# Toxoplasma gondii Pyruvate kinase (TGGT1_256760)

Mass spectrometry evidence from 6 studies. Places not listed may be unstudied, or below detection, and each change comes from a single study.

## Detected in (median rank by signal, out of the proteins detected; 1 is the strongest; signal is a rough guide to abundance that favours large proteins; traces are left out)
tachyzoites  rank 28 of 4400 (3 studies, 26 to 45)
cultured cells  rank 35 of 2600 (1 study)

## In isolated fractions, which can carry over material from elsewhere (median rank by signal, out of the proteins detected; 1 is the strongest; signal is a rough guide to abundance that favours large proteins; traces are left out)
tachyzoites, secreted proteins  rank 140 of 610 (1 study)

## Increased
cultured human cells | Toxoplasma gondii infection vs uninfected | quantified only in infected (n=6)